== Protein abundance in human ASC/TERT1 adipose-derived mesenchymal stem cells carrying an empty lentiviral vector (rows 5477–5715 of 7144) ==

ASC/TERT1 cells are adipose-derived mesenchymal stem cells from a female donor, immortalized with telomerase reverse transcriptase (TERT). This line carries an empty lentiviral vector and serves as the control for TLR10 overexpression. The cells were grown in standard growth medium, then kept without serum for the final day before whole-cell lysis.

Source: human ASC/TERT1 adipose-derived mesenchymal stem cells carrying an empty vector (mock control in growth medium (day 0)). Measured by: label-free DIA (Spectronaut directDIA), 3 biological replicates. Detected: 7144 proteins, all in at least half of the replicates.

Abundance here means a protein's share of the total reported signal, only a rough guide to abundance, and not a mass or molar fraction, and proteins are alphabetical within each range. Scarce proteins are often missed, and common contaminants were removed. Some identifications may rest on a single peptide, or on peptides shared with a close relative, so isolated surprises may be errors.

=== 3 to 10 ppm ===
ACBD5 (Acyl-CoA-binding domain-containing protein 5); ACSS1 (Acetyl-coenzyme A synthetase 2-like, mitochondrial); ACTR5 (Actin-related protein 5); ADSS1 (Adenylosuccinate synthetase isozyme 1); AFTPH (Aftiphilin); AHR (Aryl hydrocarbon receptor); AJUBA (LIM domain-containing protein ajuba); AKT3 (RAC-gamma serine/threonine-protein kinase); ANAPC2 (Anaphase-promoting complex subunit 2); ANK2 (Ankyrin-2); AP3M2 (AP-3 complex subunit mu-2); ARHGAP23 (Rho GTPase-activating protein 23); ARID2 (AT-rich interactive domain-containing protein 2); ATL2 (Atlastin-2).
B4GALT7 (Beta-1,4-galactosyltransferase 7); BBS9 (Protein PTHB1); BOD1 (Biorientation of chromosomes in cell division protein 1); BPIFB6 (BPI fold-containing family B member 6); BRAP (BRCA1-associated protein); BRD3 (Bromodomain-containing protein 3); BRINP2 (BMP/retinoic acid-inducible neural-specific protein 2); C14orf119 (Uncharacterized protein C14orf119); C15orf39 (Uncharacterized protein C15orf39); C1GALT1C1 (C1GALT1-specific chaperone 1); C1orf43 (Protein C1orf43); CACTIN (Splicing factor Cactin); CALCOCO2 (Calcium-binding and coiled-coil domain-containing protein 2); CAPN7 (Calpain-7).
CASTOR1 (Cytosolic arginine sensor for mTORC1 subunit 1); CAVIN4 (Caveolae-associated protein 4); CCDC12 (Coiled-coil domain-containing protein 12); CCDC92 (Coiled-coil domain-containing protein 92); CCNDBP1 (Cyclin-D1-binding protein 1); CD55 (Complement decay-accelerating factor); CDC26 (Anaphase-promoting complex subunit CDC26); CDC42EP3 (Cdc42 effector protein 3); CDK12 (Cyclin-dependent kinase 12); CDK2 (Cyclin-dependent kinase 2); CDKN1A (Cyclin-dependent kinase inhibitor 1); CDR2L (Cerebellar degeneration-related protein 2-like); CENPC (Centromere protein C); CFAP141 (Cilia- and flagella-associated protein 141).
CLMN (Calmin); CNN1 (Calponin-1); CNNM4 (Metal transporter CNNM4); CNOT6L (CCR4-NOT transcription complex subunit 6-like); COX17 (Cytochrome c oxidase copper chaperone); CRADD (Death domain-containing protein CRADD); CRISPLD2 (Cysteine-rich secretory protein LCCL domain-containing 2); CROCC (Rootletin); CRTC2 (CREB-regulated transcription coactivator 2); CWC22 (Pre-mRNA-splicing factor CWC22 homolog); D2HGDH (D-2-hydroxyglutarate dehydrogenase, mitochondrial); DAB2IP (Disabled homolog 2-interacting protein); DDX10 (Probable ATP-dependent RNA helicase DDX10); DDX60L (Probable ATP-dependent RNA helicase DDX60-like).
DHX8 (ATP-dependent RNA helicase DHX8); DNAAF5 (Dynein axonemal assembly factor 5); DNMT1 (DNA (cytosine-5)-methyltransferase 1); DOCK11 (Dedicator of cytokinesis protein 11); ECD (Protein ecdysoneless homolog); ELP4 (Elongator complex protein 4); ELP6 (Elongator complex protein 6); EMC10 (ER membrane protein complex subunit 10); EP400 (E1A-binding protein p400); EPB41L5 (Band 4.1-like protein 5); EPM2AIP1 (EPM2A-interacting protein 1); ERAL1 (GTPase Era, mitochondrial); ERCC1 (DNA excision repair protein ERCC-1); ERCC6 (DNA excision repair protein ERCC-6).
FAM8A1 (Protein FAM8A1); FIG4 (Polyphosphoinositide phosphatase); FLCN (Folliculin); FSIP2 (Fibrous sheath-interacting protein 2); GAS6 (Growth arrest-specific protein 6); GEM (GTP-binding protein GEM); GHDC (GH3 domain-containing protein); GM2A (Ganglioside GM2 activator); GPAT3 (Glycerol-3-phosphate acyltransferase 3); HAUS5 (HAUS augmin-like complex subunit 5); HDAC5 (Histone deacetylase 5); HEATR5B (HEAT repeat-containing protein 5B); HSD17B7 (3-keto-steroid reductase/17-beta-hydroxysteroid dehydrogenase 7); IL1RAPL2 (X-linked interleukin-1 receptor accessory protein-like 2).
INTS1 (Integrator complex subunit 1); INTS12 (Integrator complex subunit 12); ITFG1 (T-cell immunomodulatory protein); JUN (Transcription factor Jun); KAT14 (Cysteine-rich protein 2-binding protein); KAT7 (Histone acetyltransferase KAT7); KCTD9 (BTB/POZ domain-containing protein KCTD9); KDM1B (Lysine-specific histone demethylase 2); KDM3B (Lysine-specific demethylase 3B); KHNYN (Protein KHNYN); KIAA0513 (Uncharacterized protein KIAA0513); KIAA1191 (Putative monooxygenase p33MONOX); KIN (DNA/RNA-binding protein KIN17); KLHL42 (Kelch-like protein 42).
KNOP1 (Lysine-rich nucleolar protein 1); KRI1 (Protein KRI1 homolog); LARP1B (La-related protein 1B); LATS1 (Serine/threonine-protein kinase LATS1); LENG8 (Leukocyte receptor cluster member 8); LTN1 (E3 ubiquitin-protein ligase listerin); LYSMD2 (LysM and putative peptidoglycan-binding domain-containing protein 2); MAN1A2 (Mannosyl-oligosaccharide 1,2-alpha-mannosidase IB); MAP7D3 (MAP7 domain-containing protein 3); MED10 (Mediator of RNA polymerase II transcription subunit 10); MED15 (Mediator of RNA polymerase II transcription subunit 15); METTL15 (12S rRNA N(4)-cytidine methyltransferase METTL15); METTL16 (RNA N(6)-adenosine-methyltransferase METTL16); MIB1 (E3 ubiquitin-protein ligase MIB1).
MIB2 (E3 ubiquitin-protein ligase MIB2); MICAL2 ([F-actin]-monooxygenase MICAL2); MICOS10 (MICOS complex subunit MIC10); MIDEAS (Mitotic deacetylase-associated SANT domain protein); MORC3 (MORC family CW-type zinc finger protein 3); MORF4L2 (Mortality factor 4-like protein 2); MPDZ (Multiple PDZ domain protein); MTMR12 (Myotubularin-related protein 12); NATD1 (Protein NATD1); NCOA2 (Nuclear receptor coactivator 2); NCOA4 (Nuclear receptor coactivator 4); NEFM (Neurofilament medium polypeptide); NFATC1 (Nuclear factor of activated T-cells, cytoplasmic 1); NFX1 (Transcriptional repressor NF-X1).
NFYC (Nuclear transcription factor Y subunit gamma); NKAP (NF-kappa-B-activating protein); NLRP5 (NACHT, LRR and PYD domains-containing protein 5); NR2F2 (COUP transcription factor 2); NSMCE2 (E3 SUMO-protein ligase NSE2); NT5C3B (7-methylguanosine phosphate-specific 5'-nucleotidase); NUBPL (Iron-sulfur cluster transfer protein NUBPL); OBSL1 (Obscurin-like protein 1); PABIR2 (PABIR family member 2); PACS2 (Phosphofurin acidic cluster sorting protein 2); PANK2 (Pantothenate kinase 2, mitochondrial); PARG (Poly(ADP-ribose) glycohydrolase); PARP16 (Protein mono-ADP-ribosyltransferase PARP16); PARVB (Beta-parvin).
PAXBP1 (PAX3- and PAX7-binding protein 1); PBX1 (Pre-B-cell leukemia transcription factor 1); PCBD2 (Pterin-4-alpha-carbinolamine dehydratase 2); PDCD2 (Programmed cell death protein 2); PDRG1 (p53 and DNA damage-regulated protein 1); PDZD2 (PDZ domain-containing protein 2); PHF14 (PHD finger protein 14); PHF2 (Lysine-specific demethylase PHF2); PHKA1 (Phosphorylase b kinase regulatory subunit alpha, skeletal muscle isoform); PIK3CB (Phosphatidylinositol 4,5-bisphosphate 3-kinase catalytic subunit beta isoform); PLEKHA1 (Pleckstrin homology domain-containing family A member 1); PMM1 (Phosphomannomutase 1); PNO1 (RNA-binding protein PNO1); POLR2L (DNA-directed RNA polymerases I, II, and III subunit RPABC5).
POMK (Protein O-mannose kinase); PPIL2 (RING-type E3 ubiquitin-protein ligase PPIL2); PPP1R42 (Protein phosphatase 1 regulatory subunit 42); PPP2R3A (Serine/threonine-protein phosphatase 2A regulatory subunit B'' subunit alpha); PPT2 (Lysosomal thioesterase PPT2); PREX1 (Phosphatidylinositol 3,4,5-trisphosphate-dependent Rac exchanger 1 protein); PRICKLE2 (Prickle-like protein 2); PRKAR1B (cAMP-dependent protein kinase type I-beta regulatory subunit); PRMT9 (Protein arginine N-methyltransferase 9); PRORP (Mitochondrial ribonuclease P catalytic subunit); PROS1 (Vitamin K-dependent protein S); PRXL2C (Peroxiredoxin-like 2C); PTEN (Phosphatidylinositol 3,4,5-trisphosphate 3-phosphatase and dual-specificity protein phosphatase PTEN); PTP4A2 (Protein tyrosine phosphatase type IVA 2).
PTPMT1 (Phosphatidylglycerophosphatase and protein-tyrosine phosphatase 1); PTPRK (Receptor-type tyrosine-protein phosphatase kappa); QSOX2 (Sulfhydryl oxidase 2); R3HDM4 (R3H domain-containing protein 4); RAB28 (Ras-related protein Rab-28); RAB33B (Ras-related protein Rab-33B); RBL2 (Retinoblastoma-like protein 2); RETSAT (All-trans-retinol 13,14-reductase); RFPL1 (Ret finger protein-like 1); RGS22 (Regulator of G-protein signaling 22); RHBDD2 (Rhomboid domain-containing protein 2); RHBDD3 (Rhomboid domain-containing protein 3); RIC1 (Guanine nucleotide exchange factor subunit RIC1); RP9 (Retinitis pigmentosa 9 protein).
RPAP1 (RNA polymerase II-associated protein 1); RPP21 (Ribonuclease P protein subunit p21); RSBN1 (Lysine-specific demethylase 9); RSF1 (Remodeling and spacing factor 1); SDHAF2 (Succinate dehydrogenase assembly factor 2, mitochondrial); SDSL (Serine dehydratase-like); SEPTIN6 (Septin-6); SESN2 (Sestrin-2); SH3BP2 (SH3 domain-binding protein 2); SLC15A4 (Solute carrier family 15 member 4); SLC25A46 (Mitochondrial outer membrane protein SLC25A46); SLC27A4 (Long-chain fatty acid transport protein 4); SLC38A2 (Sodium-coupled neutral amino acid symporter 2); SLC67A1 (Solute carrier family 67 member A1).
SMARCAL1 (SWI/SNF-related matrix-associated actin-dependent regulator of chromatin subfamily A-like protein 1); SMIM29 (Small integral membrane protein 29); SPATA18 (Mitochondria-eating protein); SPINDOC (Spindlin interactor and repressor of chromatin-binding protein); SPRYD7 (SPRY domain-containing protein 7); SPTY2D1 (Protein SPT2 homolog); SREK1IP1 (Protein SREK1IP1); SYNGR2 (Synaptogyrin-2); TAF5 (Transcription initiation factor TFIID subunit 5); TAPBPL (Tapasin-related protein); TARBP2 (RISC-loading complex subunit TARBP2); TBC1D10A (TBC1 domain family member 10A); TBC1D2 (TBC1 domain family member 2A); TBPL1 (TATA box-binding protein-like 1).
TCAF1 (TRPM8 channel-associated factor 1); TCEA3 (Transcription elongation factor A protein 3); TDRD7 (Tudor domain-containing protein 7); TERF2 (Telomeric repeat-binding factor 2); TMCO3 (Transmembrane and coiled-coil domain-containing protein 3); TMEM120A (Transmembrane protein 120A); TMEM128 (Transmembrane protein 128); TMEM223 (Transmembrane protein 223); TMUB1 (Transmembrane and ubiquitin-like domain-containing protein 1); TOX (Thymocyte selection-associated high mobility group box protein TOX); TPST2 (Protein-tyrosine sulfotransferase 2); TREX1 (Three-prime repair exonuclease 1); TRMT61B (tRNA (adenine(58)-N(1))-methyltransferase, mitochondrial); TTC13 (Tetratricopeptide repeat protein 13).
TTC21B (Tetratricopeptide repeat protein 21B); TTC28 (Tetratricopeptide repeat protein 28); TTC7B (Tetratricopeptide repeat protein 7B); UBL3 (Ubiquitin-like protein 3); UBR3 (E3 ubiquitin-protein ligase UBR3); USP32 (Ubiquitin carboxyl-terminal hydrolase 32); VGLL4 (Transcription cofactor vestigial-like protein 4); WDR41 (WD repeat-containing protein 41); WDR45 (WD repeat domain phosphoinositide-interacting protein 4); WDR55 (WD repeat-containing protein 55); ZBTB38 (Zinc finger and BTB domain-containing protein 38); ZKSCAN1 (Zinc finger protein with KRAB and SCAN domains 1); ZNF281 (Zinc finger protein 281); ZNF503 (Zinc finger protein 503).
ZYG11B (Protein zyg-11 homolog B).